Title: Chlamydomonas reinhardtii CHLRE_12g507400v5, Long-chain-fatty-acid--CoA ligase

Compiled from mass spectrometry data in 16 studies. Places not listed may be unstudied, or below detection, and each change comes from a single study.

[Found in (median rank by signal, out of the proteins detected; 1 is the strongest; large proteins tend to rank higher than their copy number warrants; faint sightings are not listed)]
• cultured cells  rank 730 of 2400 (14 studies, middle half 530 to 890)

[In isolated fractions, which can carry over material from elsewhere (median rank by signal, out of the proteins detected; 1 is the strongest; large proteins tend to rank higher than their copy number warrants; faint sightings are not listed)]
• cultured cells, mitochondria  rank 38 of 600 (1 study)
• cultured cells, membranes  rank 200 of 1800 (1 study)
• cultured cells, thylakoids  rank 240 of 2200 (1 study)

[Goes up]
• very low CO2 (24 h) vs high CO2, in wild type, in Chlamydomonas reinhardtii CC-4349 cells grown photoautotrophically: 1.7× (n=6)